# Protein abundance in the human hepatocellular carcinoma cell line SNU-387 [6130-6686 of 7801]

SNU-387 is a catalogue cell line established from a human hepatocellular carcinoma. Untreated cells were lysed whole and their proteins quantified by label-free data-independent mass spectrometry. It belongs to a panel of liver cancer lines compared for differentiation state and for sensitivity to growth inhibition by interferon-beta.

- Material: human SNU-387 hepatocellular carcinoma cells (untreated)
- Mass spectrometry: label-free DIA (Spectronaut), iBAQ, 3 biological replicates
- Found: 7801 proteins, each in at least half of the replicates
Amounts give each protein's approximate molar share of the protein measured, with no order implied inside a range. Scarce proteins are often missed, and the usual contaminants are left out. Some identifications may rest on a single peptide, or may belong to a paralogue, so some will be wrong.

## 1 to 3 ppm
gene name	protein
ABCA6	ATP-binding cassette sub-family A member 6
ABL2	Tyrosine-protein kinase ABL2
ACAD11	Acyl-CoA dehydrogenase family member 11
ACBD7	Acyl-CoA-binding domain-containing protein 7
ACSM2B	Acyl-coenzyme A synthetase ACSM2B, mitochondrial
ADCY2	Adenylate cyclase type 2
AGAP1	Arf-GAP with GTPase, ANK repeat and PH domain-containing protein 1
ANKRD17	Ankyrin repeat domain-containing protein 17
ANTXR2	Anthrax toxin receptor 2
APAF1	Apoptotic protease-activating factor 1
APBA3	Amyloid-beta A4 precursor protein-binding family A member 3
ARG1	Arginase-1
ARHGAP26	Rho GTPase-activating protein 26
ARMH3	Armadillo-like helical domain-containing protein 3
ATF2	Cyclic AMP-dependent transcription factor ATF-2
B4GALT5	Beta-1,4-galactosyltransferase 5
BANP	Protein BANP
BAP1	Ubiquitin carboxyl-terminal hydrolase BAP1
BDH2	Dehydrogenase/reductase SDR family member 6
BHMT2	S-methylmethionine--homocysteine S-methyltransferase BHMT2
BMI1	Polycomb complex protein BMI-1
BUB1B	Mitotic checkpoint serine/threonine-protein kinase BUB1 beta
C18orf21	UPF0711 protein C18orf21
C1GALT1C1	C1GALT1-specific chaperone 1
C2orf69	Mitochondrial protein C2orf69
C2orf76	UPF0538 protein C2orf76
C9orf50	Uncharacterized protein C9orf50
CAMK2B	Calcium/calmodulin-dependent protein kinase type II subunit beta
CAMKK2	Calcium/calmodulin-dependent protein kinase kinase 2
CARMIL1	F-actin-uncapping protein LRRC16A
CBLB	E3 ubiquitin-protein ligase CBL-B
CCDC174	Coiled-coil domain-containing protein 174
CCNA2	Cyclin-A2
CDC45	Cell division control protein 45 homolog
CDK14	Cyclin-dependent kinase 14
CDR2	Cerebellar degeneration-related protein 2
CFAP47	Cilia- and flagella-associated protein 47
CHEK2	Serine/threonine-protein kinase Chk2
CHKB	Choline/ethanolamine kinase
CIB1	Calcium and integrin-binding protein 1
CIBAR1	CBY1-interacting BAR domain-containing protein 1
CISD3	CDGSH iron-sulfur domain-containing protein 3, mitochondrial
CLDN6	Claudin-6
CMIP	C-Maf-inducing protein
COBLL1	Cordon-bleu protein-like 1
COL2A1	Collagen alpha-1(II) chain
COQ8A	Atypical kinase COQ8A, mitochondrial
COX16	Cytochrome c oxidase assembly protein COX16 homolog, mitochondrial
CRISPLD2	Cysteine-rich secretory protein LCCL domain-containing 2
CSNK1E	Casein kinase I isoform epsilon
DCAF1	DDB1- and CUL4-associated factor 1
DCBLD1	Discoidin, CUB and LCCL domain-containing protein 1
DEF6	Differentially expressed in FDCP 6 homolog
DGKA	Diacylglycerol kinase alpha
DOCK1	Dedicator of cytokinesis protein 1
DPP8	Dipeptidyl peptidase 8
DSCC1	Sister chromatid cohesion protein DCC1
DYSF	Dysferlin
EHMT2	Histone-lysine N-methyltransferase EHMT2
EMSY	BRCA2-interacting transcriptional repressor EMSY
ENDOG	Endonuclease G, mitochondrial
EP300	Histone acetyltransferase p300
FAM111B	Serine protease FAM111B
FAM171A1	Protein FAM171A1
FAM193A	Protein FAM193A
FANCD2	Fanconi anemia group D2 protein
FBXL20	F-box/LRR-repeat protein 20
FBXO3	F-box only protein 3
FCHSD1	F-BAR and double SH3 domains protein 1
FMO5	Flavin-containing monooxygenase 5
FNBP1L	Formin-binding protein 1-like
FOXO3	Forkhead box protein O3
FZD6	Frizzled-6
GJA1	Gap junction alpha-1 protein
GPR107	Protein GPR107
GRAMD1A	Protein Aster-A
GRIA3	Glutamate receptor 3
GTF2H1	General transcription factor IIH subunit 1
GTPBP2	GTP-binding protein 2
HEATR5B	HEAT repeat-containing protein 5B
HERPUD1	Homocysteine-responsive endoplasmic reticulum-resident ubiquitin-like domain member 1 protein
HLA-E	HLA class I histocompatibility antigen, alpha chain E
HLA-F	HLA class I histocompatibility antigen, alpha chain F
HLCS	Biotin--protein ligase
HNRNPCL1	Heterogeneous nuclear ribonucleoprotein C-like 1
HPS3	BLOC-2 complex member HPS3
HSD3B7	3 beta-hydroxysteroid dehydrogenase type 7
IDUA	Alpha-L-iduronidase
IFI30	Gamma-interferon-inducible lysosomal thiol reductase
IFIH1	Interferon-induced helicase C domain-containing protein 1
IFNGR1	Interferon gamma receptor 1
INTS8	Integrator complex subunit 8
KCNMA1	Calcium-activated potassium channel subunit alpha-1
KCTD10	BTB/POZ domain-containing adapter for CUL3-mediated RhoA degradation protein 3
KCTD3	BTB/POZ domain-containing protein KCTD3
KDM8	Bifunctional peptidase and arginyl-hydroxylase JMJD5
KIAA0319L	Dyslexia-associated protein KIAA0319-like protein
KIFC3	Kinesin-like protein KIFC3
KITLG	Kit ligand
KLHL42	Kelch-like protein 42
KLHL7	Kelch-like protein 7
LAMC2	Laminin subunit gamma-2
LAPTM4A	Lysosomal-associated transmembrane protein 4A
LARP6	La-related protein 6
LENG8	Leukocyte receptor cluster member 8
LENG9	Leukocyte receptor cluster member 9
LRIG1	Leucine-rich repeats and immunoglobulin-like domains protein 1
LRP8	Low-density lipoprotein receptor-related protein 8
LTN1	E3 ubiquitin-protein ligase listerin
MAP4K3	Mitogen-activated protein kinase kinase kinase kinase 3
MAPDA	N6-Methyl-AMP deaminase
MAZ	Myc-associated zinc finger protein
MED23	Mediator of RNA polymerase II transcription subunit 23
MED27	Mediator of RNA polymerase II transcription subunit 27
MELK	Maternal embryonic leucine zipper kinase
MLYCD	Malonyl-CoA decarboxylase, mitochondrial
MME	Neprilysin
MOB3A	MOB kinase activator 3A
MTIF3	Translation initiation factor IF-3, mitochondrial
MTURN	Maturin
MX1	Interferon-induced GTP-binding protein Mx1
NAB2	NGFI-A-binding protein 2
NABP2	SOSS complex subunit B1
NCOA3	Nuclear receptor coactivator 3
NECTIN1	Nectin-1
NHS	Actin remodeling regulator NHS
NOL8	Nucleolar protein 8
NPAT	Protein NPAT
OSBPL6	Oxysterol-binding protein-related protein 6
P3H3	Prolyl 3-hydroxylase 3
PABIR2	PABIR family member 2
PALMD	Palmdelphin
PANK3	Pantothenate kinase 3
PAXIP1	PAX-interacting protein 1
PCDH1	Protocadherin-1
PDE3B	cGMP-inhibited 3',5'-cyclic phosphodiesterase 3B
PDGFC	Platelet-derived growth factor C
PHC3	Polyhomeotic-like protein 3
PHRF1	PHD and RING finger domain-containing protein 1
PI4K2B	Phosphatidylinositol 4-kinase type 2-beta
PKD2	Polycystin-2
PLA1A	Phospholipase A1 member A
PLCD1	1-phosphatidylinositol 4,5-bisphosphate phosphodiesterase delta-1
PLEKHA7	Pleckstrin homology domain-containing family A member 7
PMS1	PMS1 protein homolog 1
POLE	DNA polymerase epsilon catalytic subunit A
POLR3A	DNA-directed RNA polymerase III subunit RPC1
POLRMT	DNA-directed RNA polymerase, mitochondrial
PPP2R2D	Serine/threonine-protein phosphatase 2A 55 kDa regulatory subunit B delta isoform
PRAG1	Inactive tyrosine-protein kinase PRAG1
PREPL	Prolyl endopeptidase-like
PRG4	Proteoglycan 4
PROM1	Prominin-1
RCCD1	RCC1 domain-containing protein 1
RNF34	E3 ubiquitin-protein ligase RNF34
RP9	Retinitis pigmentosa 9 protein
SAC3D1	SAC3 domain-containing protein 1
SACS	Sacsin
SASS6	Spindle assembly abnormal protein 6 homolog
SBNO2	Protein strawberry notch homolog 2
SCG2	Secretogranin-2
SDC1	Syndecan-1
SDC2	Syndecan-2
SEPHS2	Selenide, water dikinase 2
SFT2D2	Vesicle transport protein SFT2B
SH3BP1	SH3 domain-binding protein 1
SIAE	Sialate O-acetylesterase
SIRT1	NAD-dependent protein deacetylase sirtuin-1
SKA1	SKA complex subunit 1
SLC22A3	Solute carrier family 22 member 3
SLC25A33	Solute carrier family 25 member 33
SLC26A2	Sulfate transporter
SLC39A6	Zinc transporter ZIP6
SLC7A6	Y+L amino acid transporter 2
SLX4	Structure-specific endonuclease subunit SLX4
SMG1	Serine/threonine-protein kinase SMG1
SMG5	Nonsense-mediated mRNA decay factor SMG5
SNAPC5	snRNA-activating protein complex subunit 5
SNIP1	Smad nuclear-interacting protein 1
SNX13	Sorting nexin-13
SNX14	Sorting nexin-14
SNX21	Sorting nexin-21
SP110	Sp110 nuclear body protein
SPHK1	Sphingosine kinase 1
SPOCK1	Testican-1
SPPL2B	Signal peptide peptidase-like 2B
SPTLC3	Serine palmitoyltransferase 3
SRCAP	Helicase SRCAP
SRPX	Sushi repeat-containing protein SRPX
SSH1	Protein phosphatase Slingshot homolog 1
STAT5B	Signal transducer and activator of transcription 5B
STK26	Serine/threonine-protein kinase 26
SYDE1	Rho GTPase-activating protein SYDE1
TAF5L	TAF5-like RNA polymerase II p300/CBP-associated factor-associated factor 65 kDa subunit 5L
TASOR2	Protein TASOR 2
TBC1D22B	TBC1 domain family member 22B
TCF7L2	Transcription factor 7-like 2
TEDC1	Tubulin epsilon and delta complex protein 1
TFEB	Transcription factor EB
THADA	tRNA (32-2'-O)-methyltransferase regulator THADA
THAP12	52 kDa repressor of the inhibitor of the protein kinase
THBS2	Thrombospondin-2
TIPIN	TIMELESS-interacting protein
TLK2	Serine/threonine-protein kinase tousled-like 2
TMED3	Transmembrane emp24 domain-containing protein 3
TMEM184C	Transmembrane protein 184C
TMEM237	Transmembrane protein 237
TNFAIP8L1	Tumor necrosis factor alpha-induced protein 8-like protein 1
TNFRSF10A	Tumor necrosis factor receptor superfamily member 10A
TRMT13	tRNA:m(4)X modification enzyme TRM13 homolog
TRRAP	Transformation/transcription domain-associated protein
TRUB2	Pseudouridylate synthase TRUB2, mitochondrial
TSEN54	tRNA-splicing endonuclease subunit Sen54
TTYH3	Protein tweety homolog 3
UBE2B	Ubiquitin-conjugating enzyme E2 B
UBOX5	RING finger protein 37
UBR3	E3 ubiquitin-protein ligase UBR3
UIMC1	BRCA1-A complex subunit RAP80
USP16	Ubiquitin carboxyl-terminal hydrolase 16
USP22	Ubiquitin carboxyl-terminal hydrolase 22
USP32	Ubiquitin carboxyl-terminal hydrolase 32
VGLL4	Transcription cofactor vestigial-like protein 4
VPS39	Vam6/Vps39-like protein
WDR47	WD repeat-containing protein 47
WDR48	WD repeat-containing protein 48
WDR83	WD repeat domain-containing protein 83
WWP2	NEDD4-like E3 ubiquitin-protein ligase WWP2
XYLT2	Xylosyltransferase 2
YOD1	Ubiquitin thioesterase OTU1
ZFHX3	Zinc finger homeobox protein 3
ZFP36L2	mRNA decay activator protein ZFP36L2
ZFYVE1	Zinc finger FYVE domain-containing protein 1
ZFYVE27	Protrudin
ZNF143	Zinc finger protein 143
ZNF169	Zinc finger protein 169
ZNF318	Zinc finger protein 318
ZNF362	Zinc finger protein 362
ZNF439	Zinc finger protein 439
ZNF768	Zinc finger protein 768
ZSWIM8	Zinc finger SWIM domain-containing protein 8
ZYG11B	Protein zyg-11 homolog B

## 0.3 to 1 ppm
symbol	name
ABCA13	ATP-binding cassette sub-family A member 13
ABHD5	1-acylglycerol-3-phosphate O-acyltransferase ABHD5
ABHD6	Monoacylglycerol lipase ABHD6
ABRAXAS1	BRCA1-A complex subunit Abraxas 1
ACSS1	Acetyl-coenzyme A synthetase 2-like, mitochondrial
ACTR8	Actin-related protein 8
AFG1L	AFG1-like ATPase
AKR1D1	Aldo-keto reductase family 1 member D1
ALDH1A3	Retinaldehyde dehydrogenase 3
ALS2	Alsin
ANGPTL2	Angiopoietin-related protein 2
ANKIB1	Ankyrin repeat and IBR domain-containing protein 1
ANKRD27	Ankyrin repeat domain-containing protein 27
ANKRD44	Serine/threonine-protein phosphatase 6 regulatory ankyrin repeat subunit B
AOX1	Aldehyde oxidase
AP4E1	AP-4 complex subunit epsilon-1
ARFGEF3	Brefeldin A-inhibited guanine nucleotide-exchange protein 3
ARHGAP10	Rho GTPase-activating protein 10
ARID4B	AT-rich interactive domain-containing protein 4B
ASB1	Ankyrin repeat and SOCS box protein 1
ATAD3C	ATPase family AAA domain-containing protein 3C
ATAT1	Alpha-tubulin N-acetyltransferase 1
ATG2A	Autophagy-related protein 2 homolog A
ATG4A	Cysteine protease ATG4A
ATN1	Atrophin-1
ATP11C	Phospholipid-transporting ATPase IG
ATP6V0A2	V-type proton ATPase 116 kDa subunit a 2
B4GALT4	Beta-1,4-galactosyltransferase 4
BARD1	BRCA1-associated RING domain protein 1
BAZ2A	Bromodomain adjacent to zinc finger domain protein 2A
BBX	HMG box transcription factor BBX
BIRC3	Baculoviral IAP repeat-containing protein 3
BMP1	Bone morphogenetic protein 1
BNIP3L	BCL2/adenovirus E1B 19 kDa protein-interacting protein 3-like
BPTF	Nucleosome-remodeling factor subunit BPTF
BRD1	Bromodomain-containing protein 1
BSCL2	Seipin
BST1	ADP-ribosyl cyclase/cyclic ADP-ribose hydrolase 2
BTBD2	BTB/POZ domain-containing protein 2
C15orf39	Uncharacterized protein C15orf39
C3orf38	Uncharacterized protein C3orf38
CCDC117	Coiled-coil domain-containing protein 117
CCNH	Cyclin-H
CCNL1	Cyclin-L1
CD40	Tumor necrosis factor receptor superfamily member 5
CDC25C	M-phase inducer phosphatase 3
CDK12	Cyclin-dependent kinase 12
CDK13	Cyclin-dependent kinase 13
CDKN1B	Cyclin-dependent kinase inhibitor 1B
CDT1	DNA replication factor Cdt1
CEMIP	Cell migration-inducing and hyaluronan-binding protein
CENPS	Centromere protein S
CHD2	Chromodomain-helicase-DNA-binding protein 2
CHSY1	Chondroitin sulfate synthase 1
CLCN3	H(+)/Cl(-) exchange transporter 3
CLIC6	Chloride intracellular channel protein 6
CNNM4	Metal transporter CNNM4
COL11A1	Collagen alpha-1(XI) chain
COL4A1	Collagen alpha-1(IV) chain
COMMD7	COMM domain-containing protein 7
COQ4	Ubiquinone biosynthesis protein COQ4 homolog, mitochondrial
CP	Ceruloplasmin
CREB3	Cyclic AMP-responsive element-binding protein 3
CWF19L2	CWF19-like protein 2
D2HGDH	D-2-hydroxyglutarate dehydrogenase, mitochondrial
DCP1B	mRNA-decapping enzyme 1B
DDO	D-aspartate oxidase
DDX55	ATP-dependent RNA helicase DDX55
DENND2B	DENN domain-containing protein 2B
DENND5A	DENN domain-containing protein 5A
DENND6A	Protein DENND6A
DGCR8	Microprocessor complex subunit DGCR8
DGKE	Diacylglycerol kinase epsilon
DHRS13	Dehydrogenase/reductase SDR family member 13
DHX40	Probable ATP-dependent RNA helicase DHX40
DIP2A	Disco-interacting protein 2 homolog A
DNAJC14	DnaJ homolog subfamily C member 14
DSC2	Desmocollin-2
DUSP22	Dual specificity protein phosphatase 22
DYM	Dymeclin
DYNC2I2	Cytoplasmic dynein 2 intermediate chain 2
DYNLT2B	Dynein light chain Tctex-type protein 2B
EHMT1	Histone-lysine N-methyltransferase EHMT1
EIF2AK3	Eukaryotic translation initiation factor 2-alpha kinase 3
ELP6	Elongator complex protein 6
ENKD1	Enkurin domain-containing protein 1
ENTREP1	Endosomal transmembrane epsin interactor 1
FAM234A	Protein FAM234A
FARP2	FERM, ARHGEF and pleckstrin domain-containing protein 2
FAT1	Protocadherin Fat 1
FBXO28	F-box only protein 28
FBXW9	F-box/WD repeat-containing protein 9
FLT1	Vascular endothelial growth factor receptor 1
FPGS	Folylpolyglutamate synthase, mitochondrial
FRY	Protein furry homolog
FSAF1	40S small subunit processome assembly factor 1
FTCD	Formimidoyltransferase-cyclodeaminase
GASK1B	Golgi-associated kinase 1B
GATA6	Transcription factor GATA-6
GCAT	2-amino-3-ketobutyrate coenzyme A ligase, mitochondrial
GKAP1	G kinase-anchoring protein 1
GLRX2	Glutaredoxin-2, mitochondrial
GNG5	Guanine nucleotide-binding protein G(I)/G(S)/G(O) subunit gamma-5
GORASP1	Golgi reassembly-stacking protein 1
GPAT4	Glycerol-3-phosphate acyltransferase 4
GPN2	GPN-loop GTPase 2
GPR39	G-protein coupled receptor 39
GREM1	Gremlin-1
GULP1	PTB domain-containing engulfment adapter protein 1
GXYLT1	Glucoside xylosyltransferase 1
HELZ2	3'-5' exoribonuclease HELZ2
HEMK2	Methyltransferase HEMK2
HIRA	Protein HIRA
HMGXB4	HMG domain-containing protein 4
IFT56	Intraflagellar transport protein 56
IFT88	Intraflagellar transport protein 88 homolog
INIP	SOSS complex subunit C
INTS2	Integrator complex subunit 2
IQCB1	IQ calmodulin-binding motif-containing protein 1
JADE3	Protein Jade-3
JAG1	Protein jagged-1
KAT8	Histone acetyltransferase KAT8
KDM1B	Lysine-specific histone demethylase 2
KHDC4	KH homology domain-containing protein 4
KLHL11	Kelch-like protein 11
L1TD1	LINE-1 type transposase domain-containing protein 1
LAMA4	Laminin subunit alpha-4
LBH	Protein LBH
LIPT2	Octanoyl-[acyl-carrier-protein]:protein N-octanoyltransferase LIPT2, mitochondrial
LRIF1	Ligand-dependent nuclear receptor-interacting factor 1
LRR1	Leucine-rich repeat protein 1
LRRC8C	Volume-regulated anion channel subunit LRRC8C
LSR	Lipolysis-stimulated lipoprotein receptor
MAN2B2	Epididymis-specific alpha-mannosidase
MAP3K11	Mitogen-activated protein kinase kinase kinase 11
MAPK12	Mitogen-activated protein kinase 12
MARK1	Serine/threonine-protein kinase MARK1
MARS2	Methionine--tRNA ligase, mitochondrial
MBIP	MAP3K12-binding inhibitory protein 1
MBP	Myelin basic protein
MED13	Mediator of RNA polymerase II transcription subunit 13
MED14	Mediator of RNA polymerase II transcription subunit 14
MED19	Mediator of RNA polymerase II transcription subunit 19
MED22	Mediator of RNA polymerase II transcription subunit 22
MEN1	Menin
MIGA1	Mitoguardin 1
MINDY2	Ubiquitin carboxyl-terminal hydrolase MINDY-2
MLX	Max-like protein X
MMACHC	Cyanocobalamin reductase / alkylcobalamin dealkylase
MMP24OS	Protein MMP24OS
MND1	Meiotic nuclear division protein 1 homolog
MON1B	Vacuolar fusion protein MON1 homolog B
MRPL51	Large ribosomal subunit protein mL51
MT-ND2	NADH-ubiquinone oxidoreductase chain 2
MTMR10	Myotubularin-related protein 10
MTRES1	Mitochondrial transcription rescue factor 1
MTSS2	Protein MTSS 2
MYCBP2	E3 ubiquitin-protein ligase MYCBP2
MYO1D	Unconventional myosin-Id
NAA16	N-alpha-acetyltransferase 16, NatA auxiliary subunit
NABP1	SOSS complex subunit B2
NARF	Nuclear prelamin A recognition factor
NCAM1	Neural cell adhesion molecule 1
NCOA4	Nuclear receptor coactivator 4
NEBL	Nebulette
NEGR1	Neuronal growth regulator 1
NEK1	Serine/threonine-protein kinase Nek1
NEK6	Serine/threonine-protein kinase Nek6
NFX1	Transcriptional repressor NF-X1
NGFR	Tumor necrosis factor receptor superfamily member 16
NGRN	Neugrin
NHLRC3	NHL repeat-containing protein 3
NISCH	Nischarin
NKIRAS1	NF-kappa-B inhibitor-interacting Ras-like protein 1
NOPCHAP1	NOP protein chaperone 1
NSD2	Histone-lysine N-methyltransferase NSD2
NSD3	Histone-lysine N-methyltransferase NSD3
OCC1	Overexpressed in colon carcinoma 1 protein
OFD1	Centriole and centriolar satellite protein OFD1
OGG1	N-glycosylase/DNA lyase
OSMR	Oncostatin-M-specific receptor subunit beta
OSTM1	Osteopetrosis-associated transmembrane protein 1
OXR1	Oxidation resistance protein 1
PAFAH2	Platelet-activating factor acetylhydrolase 2, cytoplasmic
PAOX	Peroxisomal N(1)-acetyl-spermine/spermidine oxidase
PARS2	Probable proline--tRNA ligase, mitochondrial
PCDHGB4	Protocadherin gamma-B4
PCYOX1L	Prenylcysteine oxidase 1-like
PDK2	[Pyruvate dehydrogenase (acetyl-transferring)] kinase isozyme 2, mitochondrial
PDSS1	All trans-polyprenyl-diphosphate synthase PDSS1
PEX1	Peroxisomal ATPase PEX1
PEX10	Peroxisome biogenesis factor 10
PEX13	Peroxisomal membrane protein PEX13
PEX6	Peroxisomal ATPase PEX6
PHF10	PHD finger protein 10
PHLDA3	Pleckstrin homology-like domain family A member 3
PIAS4	E3 SUMO-protein ligase PIAS4
PIP5K1C	Phosphatidylinositol 4-phosphate 5-kinase type-1 gamma
PJA1	E3 ubiquitin-protein ligase Praja-1
PLCH1	1-phosphatidylinositol 4,5-bisphosphate phosphodiesterase eta-1
PLCL2	Inactive phospholipase C-like protein 2
PLEK2	Pleckstrin-2
PLXNA4	Plexin-A4
PPDPF	Pancreatic progenitor cell differentiation and proliferation factor
PRKY	Putative serine/threonine-protein kinase PRKY
PRMT6	Protein arginine N-methyltransferase 6
PRORP	Mitochondrial ribonuclease P catalytic subunit
PTPRG	Receptor-type tyrosine-protein phosphatase gamma
PUS7L	Pseudouridylate synthase PUS7L
PYROXD1	Pyridine nucleotide-disulfide oxidoreductase domain-containing protein 1
Q6ZSV7	Putative uncharacterized protein FLJ45177
RAD17	Cell cycle checkpoint protein RAD17
RAD51C	DNA repair protein RAD51 homolog 3
RB1CC1	RB1-inducible coiled-coil protein 1
RBM23	Probable RNA-binding protein 23
RECQL5	ATP-dependent DNA helicase Q5
REEP6	Receptor expression-enhancing protein 6
REPIN1	DNA-binding protein REPIN1
RGN	Regucalcin
RGP1	RAB6A-GEF complex partner protein 2
RPP25	Ribonuclease P protein subunit p25
RSAD1	Radical S-adenosyl methionine domain-containing protein 1, mitochondrial
S100A1	Protein S100-A1
SAPCD2	Suppressor APC domain-containing protein 2
SAV1	Protein salvador homolog 1
SBNO1	Protein strawberry notch homolog 1
SDHAF2	Succinate dehydrogenase assembly factor 2, mitochondrial
SECISBP2	Selenocysteine insertion sequence-binding protein 2
SEMA4B	Semaphorin-4B
SENP1	Sentrin-specific protease 1
SFXN5	Sideroflexin-5
SGMS1	Phosphatidylcholine:ceramide cholinephosphotransferase 1
SGPP1	Sphingosine-1-phosphate phosphatase 1
SH3BP5L	SH3 domain-binding protein 5-like
SHANK2	SH3 and multiple ankyrin repeat domains protein 2
SIN3B	Paired amphipathic helix protein Sin3b
SIRT6	NAD-dependent protein deacylase sirtuin-6
SIVA1	Apoptosis regulatory protein Siva
SLC25A19	Mitochondrial thiamine pyrophosphate carrier
SLC30A5	Proton-coupled zinc antiporter SLC30A5
SLC37A4	Glucose-6-phosphate exchanger SLC37A4
SLC46A1	Proton-coupled folate transporter
SLC49A4	Solute carrier family 49 member 4
SLC4A7	Sodium bicarbonate cotransporter 3
SLC5A6	Sodium-dependent multivitamin transporter
SLC6A17	Sodium-dependent neutral amino acid transporter SLC6A17
SLC6A6	Sodium- and chloride-dependent taurine transporter
SMYD2	N-lysine methyltransferase SMYD2
SNAP25	Synaptosomal-associated protein 25
SP4	Transcription factor Sp4
SPEG	Striated muscle preferentially expressed protein kinase
SPG7	Mitochondrial inner membrane m-AAA protease component paraplegin
SPINDOC	Spindlin interactor and repressor of chromatin-binding protein
SPRYD3	SPRY domain-containing protein 3
SREK1IP1	Protein SREK1IP1
ST3GAL1	CMP-N-acetylneuraminate-beta-galactosamide-alpha-2,3-sialyltransferase 1
STK11	Serine/threonine-protein kinase STK11
STRBP	Spermatid perinuclear RNA-binding protein
STX2	Syntaxin-2
STYX	Serine/threonine/tyrosine-interacting protein
SUV39H1	Histone-lysine N-methyltransferase SUV39H1
TAB3	TGF-beta-activated kinase 1 and MAP3K7-binding protein 3
TAF1	Transcription initiation factor TFIID subunit 1
TAF10	Transcription initiation factor TFIID subunit 10
TAF3	Transcription initiation factor TFIID subunit 3
TAF9B	Transcription initiation factor TFIID subunit 9B
TANC2	Protein TANC2
TARBP1	tRNA (guanosine(18)-2'-O)-methyltransferase TARBP1
TBC1D12	TBC1 domain family member 12
TBC1D25	TBC1 domain family member 25
TDG	G/T mismatch-specific thymine DNA glycosylase
TFAP4	Transcription factor AP-4
TGFBRAP1	Transforming growth factor-beta receptor-associated protein 1
THEM4	Acyl-coenzyme A thioesterase THEM4
TLCD3A	TLC domain-containing protein 3A
TMCC1	Transmembrane and coiled-coil domains protein 1
TMEM128	Transmembrane protein 128
TMEM131	Transmembrane protein 131
TMEM59	Transmembrane protein 59
TNRC6B	Trinucleotide repeat-containing gene 6B protein
TOP3A	DNA topoisomerase 3-alpha
TOP3B	DNA topoisomerase 3-beta-1
TOPBP1	DNA topoisomerase 2-binding protein 1
TRAF3IP2	E3 ubiquitin ligase TRAF3IP2
TRAPPC10	Trafficking protein particle complex subunit 10
TRMT10A	tRNA methyltransferase 10 homolog A
TSPAN6	Tetraspanin-6
TSPAN8	Tetraspanin-8
TSPAN9	Tetraspanin-9
TTC17	Tetratricopeptide repeat protein 17
TUBE1	Tubulin epsilon chain
TXNL4A	Thioredoxin-like protein 4A
UBD	Ubiquitin D
UBR1	E3 ubiquitin-protein ligase UBR1
ULK3	Serine/threonine-protein kinase ULK3
UPF3A	Regulator of nonsense transcripts 3A
URB1	Nucleolar pre-ribosomal-associated protein 1
USF1	Upstream stimulatory factor 1
USP25	Ubiquitin carboxyl-terminal hydrolase 25
USP33	Ubiquitin carboxyl-terminal hydrolase 33
USP34	Ubiquitin carboxyl-terminal hydrolase 34
VPS41	Vacuolar protein sorting-associated protein 41 homolog
VRK3	Serine/threonine-protein kinase VRK3
WDR54	WD repeat-containing protein 54
WDTC1	WD and tetratricopeptide repeats protein 1
XYLB	Xylulose kinase
YEATS2	YEATS domain-containing protein 2
ZBTB2	Zinc finger and BTB domain-containing protein 2
ZBTB21	Zinc finger and BTB domain-containing protein 21
ZC3H8	Zinc finger CCCH domain-containing protein 8
ZCCHC9	Zinc finger CCHC domain-containing protein 9
ZDHHC17	Palmitoyltransferase ZDHHC17
ZFC3H1	Zinc finger C3H1 domain-containing protein
ZNF22	Zinc finger protein 22
ZNF384	Zinc finger protein 384
ZNF687	Zinc finger protein 687